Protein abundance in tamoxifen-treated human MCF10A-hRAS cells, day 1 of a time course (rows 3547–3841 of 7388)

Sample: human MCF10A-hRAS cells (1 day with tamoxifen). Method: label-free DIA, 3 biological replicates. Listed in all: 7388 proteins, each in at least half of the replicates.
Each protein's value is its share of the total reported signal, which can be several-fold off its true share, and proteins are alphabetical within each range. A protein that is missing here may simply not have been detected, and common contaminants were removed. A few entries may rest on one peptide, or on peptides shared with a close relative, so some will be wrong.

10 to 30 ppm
- AAR2 – Protein AAR2 homolog [Q9Y312]
- ABHD12 – Lysophosphatidylserine lipase ABHD12 [Q8N2K0]
- ABI2 – Abl interactor 2 [Q9NYB9]
- ABLIM1 – Actin-binding LIM protein 1 [O14639]
- ACOX3 – Peroxisomal acyl-coenzyme A oxidase 3 [O15254]
- ACYP1 – Acylphosphatase-1 [P07311]
- ADRA2B – Alpha-2B adrenergic receptor [P18089]
- AIDA – Axin interactor, dorsalization-associated protein [Q96BJ3]
- AK6 – Adenylate kinase isoenzyme 6 [Q9Y3D8]
- ALDH6A1 – Methylmalonate-semialdehyde/malonate-semialdehyde dehydrogenase [acylating], mitochondrial [Q02252]
- ALG2 – Alpha-1,3/1,6-mannosyltransferase ALG2 [Q9H553]
- ALKBH5 – RNA demethylase ALKBH5 [Q6P6C2]
- AMDHD2 – N-acetylglucosamine-6-phosphate deacetylase [Q9Y303]
- ANAPC5 – Anaphase-promoting complex subunit 5 [Q9UJX4]
- ANKRD28 – Serine/threonine-protein phosphatase 6 regulatory ankyrin repeat subunit A [O15084]
- ARHGAP27 – Rho GTPase-activating protein 27 [Q6ZUM4]
- ARHGAP32 – Rho GTPase-activating protein 32 [A7KAX9]
- ARIH1 – E3 ubiquitin-protein ligase ARIH1 [Q9Y4X5]
- ARMC1 – Armadillo repeat-containing protein 1 [Q9NVT9]
- ARMC10 – Armadillo repeat-containing protein 10 [Q8N2F6]
- ARMC5 – Armadillo repeat-containing protein 5 [Q96C12]
- ARMC8 – Armadillo repeat-containing protein 8 [Q8IUR7]
- ATG2B – Autophagy-related protein 2 homolog B [Q96BY7]
- ATG4B – Cysteine protease ATG4B [Q9Y4P1]
- ATG5 – Autophagy protein 5 [Q9H1Y0]
- AVL9 – Late secretory pathway protein AVL9 homolog [Q8NBF6]
- BABAM2 – BRISC and BRCA1-A complex member 2 [Q9NXR7]
- BNIP1 – Vesicle transport protein SEC20 [Q12981]
- BUD31 – Protein BUD31 homolog [P41223]
- C8orf82 – UPF0598 protein C8orf82 [Q6P1X6]
- CAMK2D – Calcium/calmodulin-dependent protein kinase type II subunit delta [Q13557]
- CC2D1B – Coiled-coil and C2 domain-containing protein 1B [Q5T0F9]
- CCNT1 – Cyclin-T1 [O60563]
- CD47 – Leukocyte surface antigen CD47 [Q08722]
- CD55 – Complement decay-accelerating factor [P08174]
- CDC27 – Cell division cycle protein 27 homolog [P30260]
- CDKN2AIPNL – CDKN2AIP N-terminal-like protein [Q96HQ2]
- CEBPB – CCAAT/enhancer-binding protein beta [P17676]
- CERT1 – Ceramide transfer protein [Q9Y5P4]
- CHAMP1 – Chromosome alignment-maintaining phosphoprotein 1 [Q96JM3]
- CHD2 – Chromodomain-helicase-DNA-binding protein 2 [O14647]
- CHD3 – Chromodomain-helicase-DNA-binding protein 3 [Q12873]
- CHMP4A – Charged multivesicular body protein 4a [Q9BY43]
- CHRAC1 – Chromatin accessibility complex protein 1 [Q9NRG0]
- CIP2A – Protein CIP2A [Q8TCG1]
- CLPTM1L – Lipid scramblase CLPTM1L [Q96KA5]
- CLTA – Clathrin light chain A [P09496]
- COA7 – Cytochrome c oxidase assembly factor 7 [Q96BR5]
- COG8 – Conserved oligomeric Golgi complex subunit 8 [Q96MW5]
- COMMD2 – COMM domain-containing protein 2 [Q86X83]
- COMMD3 – COMM domain-containing protein 3 [Q9UBI1]
- COMMD9 – COMM domain-containing protein 9 [Q9P000]
- CPS1 – Carbamoyl-phosphate synthase [ammonia], mitochondrial [P31327]
- CYP20A1 – Cytochrome P450 20A1 [Q6UW02]
- DDX49 – Probable ATP-dependent RNA helicase DDX49 [Q9Y6V7]
- DDX51 – ATP-dependent RNA helicase DDX51 [Q8N8A6]
- DERPC – Decreased expression in renal and prostate cancer protein [P0CG12]
- DHFR – Dihydrofolate reductase [P00374]
- DIP2A – Disco-interacting protein 2 homolog A [Q14689]
- DNAJC1 – DnaJ homolog subfamily C member 1 [Q96KC8]
- DNAJC17 – DnaJ homolog subfamily C member 17 [Q9NVM6]
- DNAJC19 – Mitochondrial import inner membrane translocase subunit TIM14 [Q96DA6]
- DOCK6 – Dedicator of cytokinesis protein 6 [Q96HP0]
- DPF2 – Zinc finger protein ubi-d4 [Q92785]
- DPH1 – 2-(3-amino-3-carboxypropyl)histidine synthase subunit 1 [Q9BZG8]
- DTX3L – E3 ubiquitin-protein ligase DTX3L [Q8TDB6]
- ECHDC3 – Enoyl-CoA hydratase domain-containing protein 3, mitochondrial [Q96DC8]
- EHHADH – Peroxisomal bifunctional enzyme [Q08426]
- EIF4E2 – Eukaryotic translation initiation factor 4E type 2 [O60573]
- ELP2 – Elongator complex protein 2 [Q6IA86]
- EMC10 – ER membrane protein complex subunit 10 [Q5UCC4]
- EMC6 – ER membrane protein complex subunit 6 [Q9BV81]
- EMC8 – ER membrane protein complex subunit 8 [O43402]
- EML3 – Echinoderm microtubule-associated protein-like 3 [Q32P44]
- EPN2 – Epsin-2 [I3L2B2]
- ERBIN – Erbin [Q96RT1]
- ERCC2 – General transcription and DNA repair factor IIH helicase subunit XPD [P18074]
- ERCC6L – DNA excision repair protein ERCC-6-like [Q2NKX8]
- ERG28 – Ergosterol biosynthetic protein 28 homolog [Q9UKR5]
- ERGIC3 – Endoplasmic reticulum-Golgi intermediate compartment protein 3 [Q9Y282]
- ERLEC1 – Endoplasmic reticulum lectin 1 [Q96DZ1]
- EXOC1 – Exocyst complex component 1 [Q9NV70]
- EXOC2 – Exocyst complex component 2 [Q96KP1]
- EXOSC5 – Exosome complex component RRP46 [Q9NQT4]
- EXOSC8 – Exosome complex component RRP43 [Q96B26]
- FAM177A1 – Protein FAM177A1 [Q8N128]
- FBXO22 – F-box only protein 22 [Q8NEZ5]
- FNTB – Protein farnesyltransferase subunit beta [P49356]
- GCC2 – GRIP and coiled-coil domain-containing protein 2 [Q8IWJ2]
- GLTP – Glycolipid transfer protein [Q9NZD2]
- GNPAT – Dihydroxyacetone phosphate acyltransferase [O15228]
- GOLIM4 – Golgi integral membrane protein 4 [O00461]
- GOLPH3 – Golgi phosphoprotein 3 [Q9H4A6]
- GOLT1B – Vesicle transport protein GOT1B [Q9Y3E0]
- GOSR2 – Golgi SNAP receptor complex member 2 [O14653]
- GPAA1 – GPI-anchor transamidase component GPAA1 [O43292]
- GPATCH4 – G patch domain-containing protein 4 [Q5T3I0]
- GPKOW – G-patch domain and KOW motifs-containing protein [Q92917]
- GTF3C2 – General transcription factor 3C polypeptide 2 [Q8WUA4]
- H1-10 – Histone H1.10 [Q92522]
- HACL1 – 2-hydroxyacyl-CoA lyase 1 [Q9UJ83]
- HDHD3 – Haloacid dehalogenase-like hydrolase domain-containing protein 3 [Q9BSH5]
- HIF1AN – Hypoxia-inducible factor 1-alpha inhibitor [Q9NWT6]
- HLA-A – HLA class I histocompatibility antigen, A alpha chain [P04439]
- HMCES – Abasic site processing protein HMCES [Q96FZ2]
- HSD11B2 – 11-beta-hydroxysteroid dehydrogenase type 2 [P80365]
- HSPA13 – Heat shock 70 kDa protein 13 [P48723]
- IGF1R – Insulin-like growth factor 1 receptor [P08069]
- IL1RN – Interleukin-1 receptor antagonist protein [P18510]
- ILRUN – Protein ILRUN [Q9H6K1]
- IMPACT – Protein IMPACT [Q9P2X3]
- INPP1 – Inositol polyphosphate 1-phosphatase [P49441]
- INTS5 – Integrator complex subunit 5 [Q6P9B9]
- INTS6 – Integrator complex subunit 6 [Q9UL03]
- IPO11 – Importin-11 [Q9UI26]
- K7EQZ3 – BPTI/Kunitz inhibitor domain-containing protein
- KANK2 – KN motif and ankyrin repeat domain-containing protein 2 [Q63ZY3]
- KCTD10 – BTB/POZ domain-containing adapter for CUL3-mediated RhoA degradation protein 3 [Q9H3F6]
- KIF1A – Kinesin-like protein KIF1A [Q12756]
- L1CAM – Neural cell adhesion molecule L1 [P32004]
- LCLAT1 – Lysocardiolipin acyltransferase 1 [Q6UWP7]
- LEO1 – RNA polymerase-associated protein LEO1 [Q8WVC0]
- LGALS8 – Galectin-8 [O00214]
- LIG1 – DNA ligase 1 [P18858]
- LIN7A – Protein lin-7 homolog A [O14910]
- LLGL1 – Lethal(2) giant larvae protein homolog 1 [Q15334]
- LMF2 – Lipase maturation factor 2 [Q9BU23]
- LRCH4 – Leucine-rich repeat and calponin homology domain-containing protein 4 [O75427]
- LRRC1 – Leucine-rich repeat-containing protein 1 [Q9BTT6]
- LRRC14 – Leucine-rich repeat-containing protein 14 [Q15048]
- LRWD1 – Leucine-rich repeat and WD repeat-containing protein 1 [Q9UFC0]
- LY6K – Lymphocyte antigen 6K [Q17RY6]
- M6PR – Cation-dependent mannose-6-phosphate receptor [P20645]
- MAGT1 – Dolichyl-diphosphooligosaccharide--protein glycosyltransferase subunit MAGT1 [Q9H0U3]
- MAIP1 – m-AAA protease-interacting protein 1, mitochondrial [Q8WWC4]
- MAN1B1 – Endoplasmic reticulum mannosyl-oligosaccharide 1,2-alpha-mannosidase [Q9UKM7]
- MAP2K4 – Dual specificity mitogen-activated protein kinase kinase 4 [P45985]
- MAST4 – Microtubule-associated serine/threonine-protein kinase 4 [O15021]
- MBD2 – Methyl-CpG-binding domain protein 2 [Q9UBB5]
- MBLAC2 – Acyl-coenzyme A thioesterase MBLAC2 [Q68D91]
- MDC1 – Mediator of DNA damage checkpoint protein 1 [Q14676]
- MED18 – Mediator of RNA polymerase II transcription subunit 18 [Q9BUE0]
- MED30 – Mediator of RNA polymerase II transcription subunit 30 [Q96HR3]
- MED8 – Mediator of RNA polymerase II transcription subunit 8 [Q96G25]
- MFAP1 – Microfibrillar-associated protein 1 [P55081]
- MFN1 – Mitofusin-1 [Q8IWA4]
- MICAL1 – [F-actin]-monooxygenase MICAL1 [Q8TDZ2]
- MOCS3 – Adenylyltransferase and sulfurtransferase MOCS3 [O95396]
- MRPL2 – Large ribosomal subunit protein uL2m [Q5T653]
- MRPL27 – Large ribosomal subunit protein bL27m [Q9P0M9]
- MRPL54 – Large ribosomal subunit protein mL54 [Q6P161]
- MST1R – Macrophage-stimulating protein receptor [Q04912]
- MSTO1 – Protein misato homolog 1 [Q9BUK6]
- MYH1 – Myosin-1 [P12882]
- NAA20 – N-alpha-acetyltransferase 20 [P61599]
- NADSYN1 – Glutamine-dependent NAD(+) synthetase [Q6IA69]
- NAGLU – Alpha-N-acetylglucosaminidase [P54802]
- NAT1 – Arylamine N-acetyltransferase 1 [P18440]
- NCBP2 – Nuclear cap-binding protein subunit 2 [P52298]
- NDUFA7 – NADH dehydrogenase [ubiquinone] 1 alpha subcomplex subunit 7 [O95182]
- NDUFAF7 – Protein arginine methyltransferase NDUFAF7, mitochondrial [Q7L592]
- NEDD4 – E3 ubiquitin-protein ligase NEDD4 [P46934]
- NFATC2IP – NFATC2-interacting protein [Q8NCF5]
- NKTR – NK-tumor recognition protein [P30414]
- NME7 – Nucleoside diphosphate kinase homolog 7 [Q9Y5B8]
- NUDT16 – U8 snoRNA-decapping enzyme [Q96DE0]
- NUDT4 – Diphosphoinositol polyphosphate phosphohydrolase 2 [Q9NZJ9]
- OCRL – Inositol polyphosphate 5-phosphatase OCRL [Q01968]
- OGFOD1 – Prolyl 3-hydroxylase OGFOD1 [Q8N543]
- ORC2 – Origin recognition complex subunit 2 [Q13416]
- ORC3 – Origin recognition complex subunit 3 [Q9UBD5]
- PAFAH2 – Platelet-activating factor acetylhydrolase 2, cytoplasmic [Q99487]
- PARD6B – Partitioning defective 6 homolog beta [Q9BYG5]
- PATJ – InaD-like protein [Q8NI35]
- PDF – Peptide deformylase, mitochondrial [Q9HBH1]
- PDK3 – [Pyruvate dehydrogenase (acetyl-transferring)] kinase isozyme 3, mitochondrial [Q15120]
- PEX5 – Peroxisomal targeting signal 1 receptor [P50542]
- PHIP – PH-interacting protein [Q8WWQ0]
- PHKA1 – Phosphorylase b kinase regulatory subunit alpha, skeletal muscle isoform [P46020]
- PHLDB2 – Pleckstrin homology-like domain family B member 2 [Q86SQ0]
- PIGK – GPI-anchor transamidase [Q92643]
- PIK3R4 – Phosphoinositide 3-kinase regulatory subunit 4 [Q99570]
- PIN4 – Peptidyl-prolyl cis-trans isomerase NIMA-interacting 4 [Q9Y237]
- PIP5K1A – Phosphatidylinositol 4-phosphate 5-kinase type-1 alpha [A6PW57]
- PLCD3 – 1-phosphatidylinositol 4,5-bisphosphate phosphodiesterase delta-3 [Q8N3E9]
- PLEKHA5 – Pleckstrin homology domain-containing family A member 5 [Q9HAU0]
- PMS2 – Mismatch repair endonuclease PMS2 [P54278]
- PNPLA2 – Patatin-like phospholipase domain-containing protein 2 [Q96AD5]
- POGZ – Pogo transposable element with ZNF domain [Q7Z3K3]
- PPM1A – Protein phosphatase 1A [P35813]
- PPP2R1B – Serine/threonine-protein phosphatase 2A 65 kDa regulatory subunit A beta isoform [P30154]
- PPP4R2 – Serine/threonine-protein phosphatase 4 regulatory subunit 2 [Q9NY27]
- PRKCA – Protein kinase C alpha type [P17252]
- PRKD2 – Serine/threonine-protein kinase D2 [Q9BZL6]
- PROCR – Endothelial protein C receptor [Q9UNN8]
- PRPF38B – Pre-mRNA-splicing factor 38B [Q5VTL8]
- PSMB8 – Proteasome subunit beta type-8 [P28062]
- PSPH – Phosphoserine phosphatase [P78330]
- PTGR3 – Prostaglandin reductase 3 [Q8N4Q0]
- PTPRK – Protein-tyrosine-phosphatase [E9PGC5]
- PTRH1 – Peptidyl-tRNA hydrolase [Q86Y79]
- PUDP – Pseudouridine-5'-phosphatase [Q08623]
- PURB – Transcriptional regulator protein Pur-beta [Q96QR8]
- PXMP2 – Peroxisomal membrane protein 2 [Q9NR77]
- QRICH1 – Transcriptional regulator QRICH1 [Q2TAL8]
- QSOX2 – Sulfhydryl oxidase 2 [Q6ZRP7]
- RAB8B – Ras-related protein Rab-8B [Q92930]
- RABEP1 – Rab GTPase-binding effector protein 1 [Q15276]
- RACGAP1 – Rac GTPase-activating protein 1 [Q9H0H5]
- RAF1 – RAF proto-oncogene serine/threonine-protein kinase [P04049]
- RANBP6 – Ran-binding protein 6 [O60518]
- RBM22 – Pre-mRNA-splicing factor RBM22 [Q9NW64]
- RBM33 – RNA-binding protein 33 [Q96EV2]
- RBM5 – RNA-binding protein 5 [P52756]
- RBMS2 – RNA-binding motif, single-stranded-interacting protein 2 [Q15434]
- RBPMS – RNA-binding protein with multiple splicing [Q93062]
- RCOR1 – REST corepressor 1 [Q9UKL0]
- REEP3 – Receptor expression-enhancing protein 3 [Q6NUK4]
- RELCH – RAB11-binding protein RELCH [Q9P260]
- RFC2 – Replication factor C subunit 2 [P35250]
- RFT1 – Man(5)GlcNAc(2)-PP-dolichol translocation protein RFT1 [Q96AA3]
- RIF1 – Telomere-associated protein RIF1 [Q5UIP0]
- RIOK1 – Serine/threonine-protein kinase RIO1 [Q9BRS2]
- RIOX1 – Ribosomal oxygenase 1 [Q9H6W3]
- RIPK1 – Receptor-interacting serine/threonine-protein kinase 1 [Q13546]
- RNMT – mRNA cap guanine-N(7) methyltransferase [O43148]
- RRAGA – Ras-related GTP-binding protein A [Q7L523]
- RRN3 – RNA polymerase I-specific transcription initiation factor RRN3 [Q9NYV6]
- RSF1 – Remodeling and spacing factor 1 [Q96T23]
- SAAL1 – Protein SAAL1 [J3KND1]
- SBF1 – Myotubularin-related protein 5 [O95248]
- SDF2L1 – Stromal cell-derived factor 2-like protein 1 [Q9HCN8]
- SEL1L – Protein sel-1 homolog 1 [Q9UBV2]
- SENP3 – Sentrin-specific protease 3 [Q9H4L4]
- SFRP1 – Secreted frizzled-related protein 1 [Q8N474]
- SFXN4 – Sideroflexin-4 [Q6P4A7]
- SHOC2 – Leucine-rich repeat protein SHOC-2 [Q9UQ13]
- SLC25A15 – Mitochondrial ornithine transporter 1 [Q9Y619]
- SLC30A7 – Zinc transporter 7 [Q8NEW0]
- SLC6A15 – Sodium-dependent neutral amino acid transporter B(0)AT2 [Q9H2J7]
- SMN1 – Survival motor neuron protein [Q16637]
- SMYD3 – Histone-lysine N-methyltransferase SMYD3 [Q9H7B4]
- SRC – Proto-oncogene tyrosine-protein kinase Src [P12931]
- STAM2 – Signal transducing adapter molecule 2 [O75886]
- STAT5B – Signal transducer and activator of transcription 5B [P51692]
- STAU2 – Double-stranded RNA-binding protein Staufen homolog 2 [Q9NUL3]
- STK25 – Serine/threonine-protein kinase 25 [O00506]
- STRBP – Spermatid perinuclear RNA-binding protein [Q96SI9]
- STX16 – Syntaxin-16 [O14662]
- SULT1A3/SULT1A4 – Sulfotransferase 1A3 [P0DMM9]
- SVIL – Supervillin [O95425]
- TBC1D17 – TBC1 domain family member 17 [Q9HA65]
- TBC1D23 – TBC1 domain family member 23 [Q9NUY8]
- TDRP – Testis development-related protein [Q86YL5]
- TERF2IP – Telomeric repeat-binding factor 2-interacting protein 1 [Q9NYB0]
- THYN1 – Thymocyte nuclear protein 1 [Q9P016]
- TIMM21 – Mitochondrial import inner membrane translocase subunit Tim21 [Q9BVV7]
- TIMM29 – Mitochondrial import inner membrane translocase subunit Tim29 [Q9BSF4]
- TJP3 – Tight junction protein ZO-3 [O95049]
- TMEM126A – Transmembrane protein 126A [Q9H061]
- TMEM70 – Transmembrane protein 70, mitochondrial [Q9BUB7]
- TOR1B – Torsin-1B [O14657]
- TPRG1L – Tumor protein p63-regulated gene 1-like protein [Q5T0D9]
- TPRKB – EKC/KEOPS complex subunit TPRKB [Q9Y3C4]
- TRAM1 – Translocating chain-associated membrane protein 1 [Q15629]
- TRAPPC1 – Trafficking protein particle complex subunit 1 [Q9Y5R8]
- TRAPPC2L – Trafficking protein particle complex subunit 2-like protein [Q9UL33]
- TRAPPC8 – Trafficking protein particle complex subunit 8 [Q9Y2L5]
- TRAPPC9 – Trafficking protein particle complex subunit 9 [Q96Q05]
- TRIM32 – E3 ubiquitin-protein ligase TRIM32 [Q13049]
- TRIO – Triple functional domain protein [O75962]
- TRMT1L – tRNA (guanine(27)-N(2))-dimethyltransferase [Q7Z2T5]
- TRMT61B – tRNA (adenine(58)-N(1))-methyltransferase, mitochondrial [Q9BVS5]
- TTC38 – Tetratricopeptide repeat protein 38 [Q5R3I4]
- TUBA1C – Tubulin alpha-1C chain [Q9BQE3]
- TUSC2 – Tumor suppressor candidate 2 [O75896]
- UACA – Uveal autoantigen with coiled-coil domains and ankyrin repeats [Q9BZF9]
- UBE2G1 – Ubiquitin-conjugating enzyme E2 G1 [P62253]
- UBL4A – Ubiquitin-like protein 4A [P11441]
- UQCC2 – Ubiquinol-cytochrome c reductase complex assembly factor 2 [Q9BRT2]
- URB2 – Unhealthy ribosome biogenesis protein 2 homolog [Q14146]
- USP19 – Ubiquitin carboxyl-terminal hydrolase 19 [O94966]
- VAMP7 – Vesicle-associated membrane protein 7 [P51809]
- VPS13D – Intermembrane lipid transfer protein VPS13D [Q5THJ4]
- VPS50 – Syndetin [Q96JG6]
- VTI1B – Vesicle transport through interaction with t-SNAREs homolog 1B [Q9UEU0]
- WDR26 – WD repeat-containing protein 26 [A0A499FIZ0]
- WDR81 – WD repeat-containing protein 81 [Q562E7]
- WDR91 – WD repeat-containing protein 91 [A4D1P6]
- XDH – Xanthine dehydrogenase/oxidase [P47989]
- YIF1B – Protein YIF1B [Q5BJH7]
- YIPF3 – Protein YIPF3 [Q9GZM5]
- YRDC – Threonylcarbamoyl-AMP synthase [Q86U90]
- ZC3H18 – Zinc finger CCCH domain-containing protein 18 [E7ERS3]
- ZRANB2 – Zinc finger Ran-binding domain-containing protein 2 [O95218]